Rbm10 – RNA-binding protein 10, Mus musculus [Q99KG3]

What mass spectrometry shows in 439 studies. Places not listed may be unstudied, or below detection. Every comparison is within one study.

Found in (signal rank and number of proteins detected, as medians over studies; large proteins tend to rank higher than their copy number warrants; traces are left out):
- naive CD4+ T cells	rank 310 of 3800 (3 studies, 280 to 1700)
- induced regulatory T cells	rank 480 of 3800 (1 study)
- activated CD4+ T cells	rank 530 of 4600 (2 studies, 510 to 550)
- lymph node T cells	rank 910 of 7000 (1 study)
- MH22a cells	rank 890 of 6300 (1 study)
- colon epithelium (Mus musculus with Citrobacter rodentium)	rank 900 of 6300 (1 study)
- Th2 cells	rank 1000 of 7200 (2 studies, 930 to 1200)
- B16 cells	rank 980 of 5600 (1 study)
- inhibitory forebrain neurons	rank 810 of 3800 (1 study)
- Th17 cells	rank 950 of 4600 (2 studies, 260 to 1600)
- posterior presomitic mesoderm	rank 1200 of 7400 (1 study)
- blood progenitor cells	rank 1300 of 8300 (1 study)
- somites	rank 1300 of 7500 (1 study)
- B cells	rank 1200 of 6000 (3 studies, 690 to 1300)
- anterior presomitic mesoderm	rank 1400 of 7500 (1 study)
- CLU177 cells	rank 1000 of 4100 (1 study)
- naive CD8+ T cells	rank 1100 of 4700 (2 studies, 1000 to 1200)
- pluripotent stem cells	rank 1400 of 7000 (1 study)
- orthotopic ovarian tumor	rank 500 of 930 (1 study)
- type II pneumocytes	rank 660 of 1600 (1 study)
- cytotoxic T cells	rank 1300 of 6600 (5 studies, 490 to 2000)
- head	rank 1300 of 5800 (1 study)
- pancreatic epithelial cells	rank 1200 of 5400 (1 study)
- activated B cells	rank 1500 of 7800 (2 studies, 1400 to 1600)
- spleen B cells	rank 1300 of 5900 (2 studies, 1300 to 1400)
- CD8+ T cells	rank 1400 of 6600 (13 studies, middle half 1300 to 1600)
- hepatoma cells	rank 1600 of 8600 (1 study)
- embryo	rank 1300 of 5700 (1 study)
- marginal zone B cells	rank 1300 of 4900 (1 study)
- splenic marginal zone B cells	rank 1300 of 4900 (1 study)
- mIMCD-3 cells	rank 1300 of 5100 (2 studies, 1100 to 1500)
- ML-1 cells	rank 1500 of 7000 (1 study)
- CD4+ T cells	rank 1500 of 6100 (9 studies, middle half 1200 to 1600)
- blood basophils	rank 1100 of 3700 (1 study)
- liver sinusoidal endothelial cells	rank 1500 of 6500 (1 study)
- T cells	rank 1500 of 6100 (3 studies, 990 to 2200)
- spinal cord stem cell cultures	rank 1300 of 4900 (1 study)
- Hepa 1-6 cells	rank 1700 of 7800 (1 study)
- podocytes	rank 1700 of 7400 (1 study)
- kidney medullary cells	rank 1300 of 4200 (1 study)
- neural retina	rank 1600 of 6200 (2 studies, 1300 to 1800)
- spermatogonia	rank 1500 of 5900 (2 studies, 970 to 2100)
- LLC cells	rank 1500 of 5500 (1 study)
- CGR8 cells	rank 1600 of 6000 (1 study)
- Paneth cells (Mus musculus with Salmonella enterica)	rank 1400 of 4600 (1 study)
- Paneth cells	rank 1400 of 4600 (1 study)
- neocortex	rank 1500 of 5100 (1 study)
- forebrain excitatory neurons	rank 1400 of 4700 (1 study)
- thymus	rank 1900 of 7900 (2 studies, 1800 to 2000)
- neural progenitor cells	rank 1400 of 4600 (2 studies, 1400 to 1500)
- AML12 cells	rank 1400 of 4100 (3 studies, 480 to 2400)
- iKras PDAC cells	rank 1500 of 5100 (1 study)
- embryo head	rank 1900 of 7400 (1 study)
- preMegE bone marrow progenitors	rank 1400 of 4200 (1 study)
- retinal progenitor cells	rank 1500 of 4700 (1 study)
- ovary	rank 1800 of 6900 (2 studies, 1800 to 1900)
- fibroblasts	rank 1700 of 6400 (2 studies, 1400 to 2100)
- bone marrow pro/pre-B cells	rank 1400 of 4200 (1 study)
- cortical neurons (Mus musculus with West Nile virus)	rank 1500 of 4800 (1 study)
- intestinal crypts	rank 1400 of 4100 (1 study)
- activated splenocytes	rank 1600 of 5000 (1 study)
- leukemia stem cells	rank 1700 of 6100 (2 studies, 1400 to 2100)
- spleen T cells	rank 1300 of 3300 (1 study)
- MutuDC cells	rank 1800 of 6400 (1 study)
- gastruloids	rank 1600 of 5000 (1 study)
- embryonic stem cells	rank 1600 of 5000 (24 studies, middle half 1500 to 1800)
- KP-1 cells	rank 1400 of 3600 (1 study)
- lung tumor	rank 1600 of 5000 (2 studies, 1100 to 2100)
- AML cells	rank 1700 of 5600 (1 study)
- preCFU-E bone marrow progenitors	rank 1600 of 4400 (1 study)
- Ba/F3 cells	rank 1600 of 4900 (3 studies, 1300 to 1700)
- mast cells	rank 1900 of 6600 (1 study)
- neuroblastoma tumor	rank 2100 of 8200 (2 studies, 1900 to 2400)
- large intestine	rank 2000 of 7300 (1 study)
- cardiac outflow tract	rank 1900 of 6200 (1 study)
- neural stem cells	rank 1500 of 4000 (3 studies, 1100 to 2000)
- colon epithelial cells	rank 1600 of 4700 (5 studies, 1200 to 1900)
- blastocyst	rank 1600 of 4300 (2 studies, 1400 to 1800)
- pre-B cells	rank 1400 of 3000 (2 studies, 1300 to 1400)
- lung fibroblasts	rank 2100 of 7100 (1 study)
- embryonic cerebral cortex	rank 2000 of 6200 (2 studies, 1800 to 2100)
- femur	rank 2000 of 6200 (1 study)
- spleen	rank 2100 of 7000 (10 studies, middle half 2000 to 2700)
- kidney glomerulus	rank 2400 of 8800 (1 study)
- MEF cells	rank 1900 of 5100 (1 study)
- NIH-3T3 cells	rank 2000 of 5700 (5 studies, 1400 to 4200)
- pancreatic islets	rank 2200 of 7200 (4 studies, 1700 to 2800)
- glomeruli	rank 2600 of 9700 (1 study)
- lineage-negative bone marrow cells	rank 1700 of 4000 (1 study)
- MIN6 cells	rank 2000 of 5600 (2 studies, 1200 to 2800)
- embryonic fibroblasts	rank 2200 of 6400 (21 studies, middle half 1800 to 2700)
- BMA3.1A7 cells	rank 2100 of 5500 (1 study)
- retina	rank 1900 of 4600 (8 studies, middle half 1800 to 2000)
- bone marrow monocytes	rank 1800 of 4100 (1 study)
- hepatocytes	rank 2000 of 5300 (4 studies, 1600 to 2300)
- mammary tumor cells	rank 1500 of 2700 (1 study)
- intestine	rank 2500 of 7600 (3 studies, 1700 to 2800)
- LM3 cells	rank 2200 of 5800 (1 study)
- C2C12 cells	rank 2200 of 6100 (2 studies, 2000 to 2400)
- liver endothelial cells	rank 1800 of 4100 (1 study)
- lung neutrophils	rank 1800 of 3800 (1 study)
- small cell lung cancer cells	rank 2200 of 5700 (1 study)
- spinal cord neural stem cells	rank 2100 of 5400 (1 study)
- cortical GFP-negative cells	rank 1800 of 3900 (2 studies, 1800 to 1900)
- B16-F10 cells	rank 2500 of 7400 (1 study)
- pancreatic cancer cells	rank 2500 of 7100 (1 study)
- pelvis	rank 2300 of 6100 (1 study)
- RAW264.7 cells	rank 2100 of 5100 (4 studies, 1100 to 2500)
- bEnd.3 cells	rank 2200 of 5300 (2 studies, 1900 to 2500)
- natural killer cells	rank 2000 of 4600 (2 studies, 1800 to 2200)
- KPK cells	rank 1800 of 3700 (1 study)
- intestinal epithelial cells	rank 2600 of 7300 (1 study)
- small intestine epithelium	rank 2000 of 4200 (2 studies, 1800 to 2100)
- striatum	rank 2600 of 7200 (4 studies, 2300 to 4000)
- intestinal organoids	rank 2100 of 4600 (3 studies, 1600 to 2200)
- tenocytes	rank 2400 of 6200 (1 study)
- hematopoietic progenitor cells	rank 2500 of 6600 (1 study)
- immortalized bone marrow-derived macrophages	rank 2100 of 4400 (5 studies, 1600 to 2400)
- tail tendon	rank 1500 of 2300 (1 study)
- GT1-7 cells	rank 2000 of 4200 (1 study)
- cerebellum	rank 2400 of 5700 (8 studies, middle half 2200 to 2600)
- paw skin	rank 2600 of 6900 (2 studies, 1900 to 3300)
- peritoneal exudate cells	rank 2200 of 4700 (1 study)
- lung	rank 2500 of 6300 (13 studies, middle half 2300 to 3200)
- muscle stem cells	rank 2400 of 5900 (2 studies, 2200 to 2600)
- T-cell blasts	rank 2000 of 4100 (1 study)
- primary myoblasts	rank 2300 of 5000 (2 studies, 1500 to 3000)
- microglia	rank 2600 of 6700 (6 studies, 1500 to 4200)
- sublingual gland	rank 2000 of 3900 (1 study)
- Hoxb8 progenitor cells	rank 2200 of 4800 (1 study)
- bone marrow neutrophils	rank 2100 of 4000 (3 studies, 1500 to 2200)
- forearm bone	rank 2600 of 6400 (1 study)
- pancreatic cancer organoids	rank 2300 of 5100 (1 study)
- cortical neurons	rank 2500 of 6000 (5 studies, 1100 to 2800)
- J774A.1 cells	rank 2600 of 5900 (1 study)
- alveolar type 2 cells	rank 2000 of 3700 (1 study)
- colon	rank 3000 of 8200 (4 studies, 2700 to 4400)
- peritoneal mast cells	rank 2300 of 4700 (1 study)
- stomach	rank 2900 of 7700 (3 studies, 2800 to 3100)
- astrocytes	rank 2600 of 6200 (1 study)
- cancer-associated fibroblasts	rank 2500 of 5500 (1 study)
- BV-2 cells	rank 2600 of 6200 (3 studies, 2100 to 3700)
- skin fibroblasts	rank 2500 of 5400 (1 study)
- liver	rank 2600 of 5700 (46 studies, middle half 1900 to 3300)
- muscle satellite cells	rank 1800 of 2700 (1 study)
- midbrain	rank 2400 of 5100 (1 study)
- Pfa1 embryonic fibroblasts	rank 1800 of 2800 (1 study)
- IMG microglial cells	rank 3100 of 7700 (2 studies, 2500 to 3700)
- dentate gyrus	rank 2400 of 4700 (1 study)
- E0771 cells	rank 2700 of 6000 (1 study)
- lung adenocarcinoma cells	rank 2600 of 5500 (1 study)
- aorta	rank 2500 of 4800 (1 study)
- gonadal adipose tissue	rank 2900 of 6400 (1 study)
- jejunum	rank 2900 of 6700 (2 studies, 2500 to 3300)
- bone marrow	rank 3100 of 7600 (2 studies, 3000 to 3300)
- Pfa1 cells	rank 2300 of 4100 (1 study)
- bone marrow-derived macrophages	rank 2900 of 6300 (5 studies, 2100 to 4100)
- colon (Mus musculus with Citrobacter rodentium)	rank 2500 of 4700 (1 study)
- skeletal muscle	rank 2900 of 6500 (3 studies, 2400 to 4300)
- Y1 cells	rank 2200 of 3400 (1 study)
- forebrain	rank 3200 of 7600 (1 study)
- γδT17 cells	rank 2900 of 6100 (1 study)
- submandibular gland	rank 2300 of 3900 (1 study)
- dentate gyrus granule cell layer	rank 2300 of 3700 (1 study)
- brain endothelial cells	rank 3000 of 6400 (2 studies, 2400 to 3600)
- kidney tubules	rank 3000 of 6100 (2 studies, 2700 to 3200)
- small intestine	rank 3000 of 6000 (2 studies, 1300 to 4600)
- glomerulus	rank 2500 of 4200 (3 studies, 1900 to 2800)
- Neuro-2a cells	rank 2800 of 5200 (2 studies, 2300 to 3200)
- heart	rank 2800 of 5400 (6 studies, 1300 to 3800)
- ileum	rank 3000 of 6100 (1 study)
- glomerular endothelial cells	rank 2500 of 4000 (1 study)
- olfactory bulb	rank 2300 of 3600 (3 studies, 1600 to 3400)
- macrophages	rank 2900 of 5500 (2 studies, 2400 to 3500)
- osteoclasts	rank 2300 of 3400 (1 study)
- brain	rank 3300 of 6900 (17 studies, middle half 2800 to 3700)
- kidney	rank 3100 of 5900 (12 studies, middle half 2400 to 3800)
- blood myeloid cells	rank 3100 of 6000 (1 study)
- cerebral cortex	rank 3300 of 6700 (6 studies, 1000 to 4100)
- brown adipose tissue	rank 3200 of 6000 (4 studies, 2800 to 5100)
- pancreas	rank 3600 of 7400 (2 studies, 3300 to 3800)
- diaphragm	rank 3200 of 6100 (1 study)
- reprogrammed hepatocytes	rank 2600 of 3800 (1 study)
- distal colon	rank 3300 of 6000 (1 study)
- proximal colon	rank 3300 of 5900 (1 study)
- Hoxb8-derived neutrophils	rank 2700 of 3900 (1 study)
- subcutaneous white adipose tissue	rank 3700 of 7100 (2 studies, 2700 to 4600)
- bone marrow inflammatory monocytes	rank 3600 of 6700 (1 study)
- visceral adipose tissue	rank 3500 of 6300 (2 studies, 1600 to 5500)
- gastric epithelial cells	rank 2900 of 4400 (1 study)
- heart left ventricle	rank 3200 of 5100 (1 study)
- hippocampus	rank 3600 of 6600 (11 studies, middle half 2800 to 4200)
- mini-oocytes	rank 3500 of 6000 (1 study)
- peritoneal macrophages	rank 3800 of 6800 (1 study)
- splenic red pulp macrophages	rank 3800 of 6400 (1 study)
- calvaria	rank 3200 of 4600 (1 study)
- prefrontal cortex	rank 3800 of 6400 (1 study)
- dorsal root ganglion	rank 4500 of 8800 (2 studies, 3500 to 5400)
- hypothalamus	rank 4100 of 7100 (3 studies, 3600 to 4500)
- subcutaneous adipose tissue	rank 3800 of 6200 (2 studies, 2200 to 5400)
- sciatic nerve	rank 4100 of 7000 (3 studies, 2800 to 4700)
- spinal cord macrophages	rank 4400 of 8400 (1 study)
- immortalized macrophages	rank 3400 of 4900 (1 study)
- thalamus	rank 4600 of 8800 (1 study)
- round spermatids	rank 4200 of 7000 (1 study)
- testis	rank 4400 of 7800 (4 studies, 2900 to 5100)
- NSC-34 cells	rank 4100 of 6300 (1 study)
- gonadal white adipocytes	rank 4500 of 7600 (1 study)
- left atrium	rank 3800 of 5500 (1 study)
- N9 microglia	rank 4100 of 6300 (1 study)
- primary neurons	rank 5000 of 9200 (1 study)
- cultured microglia	rank 4500 of 7000 (1 study)
- adipose tissue	rank 4400 of 6500 (1 study)
- spermatocytes	rank 4500 of 7000 (1 study)
- cortical astrocytes	rank 4400 of 6500 (1 study)
- hippocampal neurons	rank 5100 of 8000 (1 study)
- thoracic aorta	rank 5300 of 7900 (1 study)

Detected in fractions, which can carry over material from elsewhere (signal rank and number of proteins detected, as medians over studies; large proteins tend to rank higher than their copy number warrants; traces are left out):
- embryonic fibroblasts, chromatin gradient fraction 2	rank 140 of 1900 (1 study)
- liver, nucleus	rank 190 of 2800 (1 study)
- liver, pericentric heterochromatin	rank 190 of 2100 (1 study)
- brain, nucleus	rank 270 of 3100 (1 study)
- C2C12 cells, nucleus	rank 400 of 5800 (1 study)
- pluripotent stem cells, chromatin	rank 410 of 5600 (1 study)
- embryonic stem cells, chromatin	rank 380 of 3400 (6 studies, 250 to 550)
- early differentiated embryonic stem cells, chromatin	rank 450 of 4200 (1 study)
- brain, pericentric heterochromatin	rank 470 of 2800 (1 study)
- epiblast stem cells, chromatin	rank 600 of 4000 (1 study)
- iKras PDAC cells, RNA-bound proteins (OOPS interface)	rank 460 of 2200 (1 study)
- embryonic stem cells, nuclear extract	rank 620 of 3200 (2 studies, 460 to 790)
- forebrain excitatory neurons, nucleus	rank 510 of 2100 (1 study)
- embryonic stem cells, nucleus	rank 790 of 4200 (3 studies, 330 to 1200)
- kidney, nuclear extract	rank 1200 of 7200 (1 study)
- liver, nuclear extract	rank 1100 of 6500 (1 study)
- mesothelial cells, membranes	rank 1400 of 6000 (1 study)
- small intestinal epithelial cells, membranes	rank 1800 of 6400 (1 study)
- bone marrow, cytoplasm	rank 2000 of 8000 (1 study)
- bone marrow, membranes	rank 2400 of 8500 (1 study)

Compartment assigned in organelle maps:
- nucleus	liver, RAW264.7 cells
- nucleus, non-chromatin	E14TG2a cells

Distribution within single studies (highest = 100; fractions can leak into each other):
- liver pericentric heterochromatin 100, liver nucleus 100, brain nucleus 64, brain pericentric heterochromatin 26
- microglia 100, BV-2 cells 30, cultured microglia 14
- liver 100, small intestine 99, kidney 75, large intestine 67, down to bone marrow 36
- paw skin 100, sciatic nerve 21, dorsal root ganglion 20, dorsal spinal cord 20
- fractions of neural stem cells: nucleus 100, whole 29, cytosol 11
- cerebellum 100, olfactory bulb 71, hippocampus 53, frontal cortex 52, down to striatum 48

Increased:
- blastocysts from C57BL/6J female x PWK/PhJ male mice, cultured in vitro from 8-cell embryos vs full-grown oocytes of C57BL/6J female mice | blastocyst vs full-grown oocyte | quantified only in Blastocyst (n=2)
- mouse embryonic fibroblasts and early iPSC colonies during reprogramming with Yamanaka factors | CYLD-deficient vs wild-type, day 4 of reprogramming | 1.6× (n=3)
- mouse embryonic stem cell-derived gastruloids | 72 h vs 0 h | 1.6× (n=3)
- mouse embryonic stem cell-derived gastruloids | 96 h vs 0 h | 1.6× (n=3)
- mouse embryonic stem cell-derived gastruloids | 120 h vs 0 h | 1.6× (n=3)
- intestinal epithelial cells isolated from the colon of mice | wild-type Citrobacter rodentium infection vs uninfected | 1.3× (n=2)
- sorted male germ cells from mouse testis | round spermatids vs late diplotene spermatocytes | 11× (n=3)

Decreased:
- membrane fraction of bone marrow cells from INR leukemic mice co-cultured with bone marrow endothelial cells | Compound 27 Elovl1 inhibitor (7 days) vs vehicle | 1.6× (n=3)
- CD8+ T cells from wild-type mice | CD3/CD28 stimulation for 48 h vs not stimulated, Foxk1 knockout | 1.7× (n=4)
- primary cortical neurons cultured from E16.5 C57BL/6 mouse embryos | NMDA-induced chemical LTD vs untreated | 1.3× (n=4)
- kidney of C57BL/6J mice | 4 weeks vs 1 week of age | 1.8× (n=10)
- allograft tumors of mouse melanoma cells grown in C57BL/6 mice | Ndufs4 knockout vs non-targeting control | 1.3× (n=4)
- sciatic nerve of C57BL/6J mice | 14-week-old vs 4-week-old females | 1.5× (n=3)
- flow-sorted splenic CD4+ T cells from Plasmodium chabaudi-infected mice at day 6 of infection | activated (CD11a-positive) vs control (CD11a-negative) CD4+ T cells, in wild-type mice | 2× (n=3)

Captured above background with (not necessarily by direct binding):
- RNA-bound peptides from brain cells of 12-week-old wild-type and R6/2 Huntington's disease model mice | UV cross-linked vs non-cross-linked, wild type | 140× (n=5)
- RNA-bound peptides from brain cells of 12-week-old wild-type and R6/2 Huntington's disease model mice | UV cross-linked vs non-cross-linked, R6/2 model | 270× (n=5)
- anti-GFP pull-downs from nuclear extracts of mouse E14 embryonic stem cells | Mta2-GFP pull-down vs untagged control pull-down | 2.2× (n=3, technical repeats)
- anti-GFP pull-downs from nuclear extracts of mouse E14 embryonic stem cells | SPIC-GFP pull-down vs wild-type control pull-down, 2i inhibitors and LIF for 3 days | 2.4× (n=3)
- EU-RNA click-chemistry pull-downs from mouse embryonic stem cells | EU-labelled vs no-EU control, 0 h of NANOG degradation | 2.5× (n=3)
- EU-RNA click-chemistry pull-downs from mouse embryonic stem cells | EU-labelled vs no-EU control, 2 h of NANOG degradation | 11× (n=3)
- EU-RNA click-chemistry pull-downs from mouse embryonic stem cells | EU-labelled vs no-EU control, 6 h of NANOG degradation | 44× (n=3)
- streptavidin pull-downs from mouse embryonic stem cells | mTurbo-RBM7 (10 min biotin) vs untagged cells (10 min biotin) | quantified only in RBM7 10 min (n=3)
- TurboGFP-Trap pull-downs from mouse IBA brown pre-adipocyte cells with doxycycline-inducible tGFP constructs | TRIB3-tGFP pull-down vs tGFP alone | 2.2× (n=3)

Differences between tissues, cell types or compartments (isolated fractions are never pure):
- Mus musculus | cerebellum vs frontal cortex | 1.9× higher (n=8)
- Mus musculus | GFP-positive interneurons vs GFP-negative cells, both from sham mice | 1.6× higher (n=6)
- Mus musculus | distal vs proximal colon epithelium | 2.3× lower (n=4)
- Mus musculus nuclear extract | lung vs liver, ZT7 | 3.6× lower (n=3)
- mouse neural stem cells | nucleus vs whole cell input | 3.4× higher (n=4)
- mouse neural stem cells | nucleus vs cytosol | 9× higher (n=4)
- Mus musculus | podocytes vs endothelial cells | 1.7× lower (n=5)
- Mus musculus | outer nuclear layer vs photoreceptor segments, in control mice | 27× higher (n=6)
- Mus musculus T-cell blasts | TIS vs parental cell lysate | quantified only in CD4 T cells (n=3)
- Mus musculus T-cell blasts | exosomes vs parental cell lysate | quantified only in CD8 T cells (n=3)

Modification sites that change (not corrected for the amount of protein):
- S22 phosphorylation (Q99KG3): hippocampus of adult male C57BL/6N mice | pilocarpine-induced status epilepticus vs mock treatment, both 4 h after, diazepam given to both | 1.4× lower (n=4)
- S50 phosphorylation (Q99KG3-2): mouse Ba/F3 pro-B cells expressing JAK2 | JAK2 V617F vs wild-type JAK2, both untreated | 5.1× higher (n=4)
- S50 phosphorylation (Q99KG3-2): mouse Ba/F3 pro-B cells expressing JAK2 V617F | Ybx1 shRNA knockdown vs non-targeting shRNA | 5.2× lower (n=4)
- S530 phosphorylation (Q99KG3): Erk1-knockout, Erk2-null mouse embryonic stem cells expressing analogue-sensitive Erk2 Q103A and inducible cRAF-ErT2 | 4OHT induction of cRAF-ErT2 (2 h) vs non-induced, both with DMSO | 2.2× higher (n=3)
- S530 phosphorylation (Q99KG3): Erk1-knockout, Erk2-null mouse embryonic stem cells expressing analogue-sensitive Erk2 Q103A and inducible cRAF-ErT2 | 1-NM-PP1 vs DMSO pretreatment, both with 4OHT induction | 1.9× lower (n=3)
- S710 phosphorylation (Q99KG3): cultured hippocampal neurons from mouse embryos (DIV21) | high KCl (56 mM, 5 min) vs low KCl (5.6 mM, 5 min) | 1.8× higher (n=4)
- S710 phosphorylation (Q99KG3): hippocampus of adult male C57BL/6N mice | pilocarpine-induced status epilepticus vs mock treatment, both 4 h after, diazepam given to both | 1.4× lower (n=4)
- S738 phosphorylation (Q99KG3): mouse NIH3T3 cell clones stably expressing human Erk1 | day 3 vs day 1 after plating, Erk1 R84H | 3.7× higher (n=3)
- S738 phosphorylation (Q99KG3): mouse NIH3T3 cell clones stably expressing human Erk1 | BVD-523 vs no inhibitor, Erk1 R84S, day 3 | 2.9× higher (n=3)
- S797 phosphorylation (Q99KG3): mouse Ba/F3 pro-B cells expressing JAK2 | EPO vs untreated, wild-type JAK2 | 2.7× higher (n=4)
- S797 phosphorylation (Q99KG3): mouse Ba/F3 pro-B cells expressing JAK2 | ruxolitinib and EPO vs EPO alone, wild-type JAK2 | 1.7× lower (n=4)
- S797 phosphorylation (Q99KG3): mouse Ba/F3 pro-B cells expressing JAK2 V617F | Ybx1 shRNA knockdown vs non-targeting shRNA | 1.5× lower (n=4)
- S845 phosphorylation (Q99KG3): cortex of 4-6 week-old mice | TrkC D240A;D242A knock-in vs wild type | 1.3× higher (n=4)
- S845 phosphorylation (Q99KG3): ULK1/ULK2 double knockout mouse embryonic fibroblasts | HBSS starvation (1 h) vs fed DMEM, in ULK1-re-expressing cells | 2.4× lower (n=5)
- S89 phosphorylation (Q99KG3): mouse 3T3-L1 adipocytes differentiated in culture | chronic insulin vs untreated, both insulin-stimulated | 1.5× higher (n=4)
- S89 phosphorylation (Q99KG3): mouse 3T3-L1 adipocytes differentiated in culture | dexamethasone vs untreated, both insulin-stimulated | 1.9× higher (n=4)
- S89 phosphorylation (Q99KG3): mouse Ba/F3 pro-B cells expressing JAK2 V617F | Ybx1 shRNA knockdown vs non-targeting shRNA | 1.8× lower (n=4)
- S89 phosphorylation (Q99KG3): immortalised PER2::LUC mouse embryonic fibroblasts | 9 µM SP600125 (24 h) vs vehicle | quantified only in SP600125 (n=4)